## SOS Ras/Rac guanine nucleotide exchange factor 1 (Sos1) in Rattus norvegicus

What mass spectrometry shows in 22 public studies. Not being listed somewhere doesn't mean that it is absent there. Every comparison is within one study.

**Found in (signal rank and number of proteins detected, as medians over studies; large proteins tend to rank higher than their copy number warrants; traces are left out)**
neurointermediate lobe of pituitary — #1600 of 7400 (2 studies, 1400 to 1800)
spinal cord — #1700 of 6700 (2 studies, 1500 to 1900)
hippocampus — #2400 of 8000 (3 studies, 2000 to 4300)
cortical neurons — #2000 of 4700 (1 study)
frontal cortex — #2300 of 5800 (2 studies, 1400 to 3200)
primitive heart tube — #2600 of 7100 (1 study)
cardiomyocytes — #2400 of 5500 (1 study)
trigeminal ganglion — #2400 of 4800 (1 study)
INS-1E cells — #3700 of 10000 (1 study)
heart primordium — #3200 of 7200 (1 study)
left ventricle — #3000 of 5400 (1 study)
PC12 cells — #2600 of 3900 (1 study)
heart — #3400 of 6700 (1 study)
medial amygdala — #2900 of 4500 (1 study)
cerebellar white matter — #3200 of 4900 (1 study)
right atrium — #3600 of 5700 (1 study)
right ventricle — #3500 of 5300 (1 study)
left atrium — #3600 of 5600 (1 study)
cerebellum molecular layer — #3500 of 5100 (1 study)
cultured neuronal cells — #3900 of 6300 (1 study)

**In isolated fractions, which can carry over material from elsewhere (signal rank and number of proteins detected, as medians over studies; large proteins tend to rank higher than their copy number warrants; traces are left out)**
INS-1E cells, cytoplasm — #1500 of 6800 (1 study)
frontal cortex, synaptosomes — #1700 of 6700 (1 study)

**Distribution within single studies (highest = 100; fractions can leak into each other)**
fractions of INS-1E cells: cytoplasm 100, whole 25, nucleus 4, membranes 3

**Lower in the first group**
7-day myotubes vs undifferentiated myoblasts — membrane-enriched fraction of rat L6 myoblast cell line differentiated into myotubes — 1.4-fold (n=3)

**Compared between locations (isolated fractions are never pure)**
cytoplasm vs total lysate — Rattus norvegicus INS-1E cells — 3-fold higher (n=3)
membrane fraction vs total lysate — Rattus norvegicus INS-1E cells — 11-fold lower (n=3)
nucleus vs total lysate — Rattus norvegicus INS-1E cells — 5.8-fold lower (n=3)

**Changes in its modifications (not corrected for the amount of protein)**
S1078 phosphorylation (D4A3T0): DNP vs untreated — differentiated rat L6 myotubes — 1.7-fold lower (n=4)
S1078 phosphorylation (D4A3T0): hyperosmotic stress vs untreated — differentiated rat L6 myotubes — 1.6-fold lower (n=3)
S1082 phosphorylation (D4A3T0): DNP vs untreated — differentiated rat L6 myotubes — 1.6-fold lower (n=4)
S1120 phosphorylation (D4A3T0): DNP vs untreated — differentiated rat L6 myotubes — 3.1-fold higher (n=4)
S1120 phosphorylation (D4A3T0): aripiprazole vs untreated — differentiated rat L6 myotubes — 2-fold higher (n=4)
S1120 phosphorylation (D4A3T0): TPA vs untreated — differentiated rat L6 myotubes — 2.4-fold higher (n=3)
S1123 phosphorylation (D4A3T0): DNP vs untreated — differentiated rat L6 myotubes — 3.4-fold higher (n=4)
S1123 phosphorylation (D4A3T0): aripiprazole vs untreated — differentiated rat L6 myotubes — 2.1-fold higher (n=4)
S1123 phosphorylation (D4A3T0): TPA vs untreated — differentiated rat L6 myotubes — 2.5-fold higher (n=3)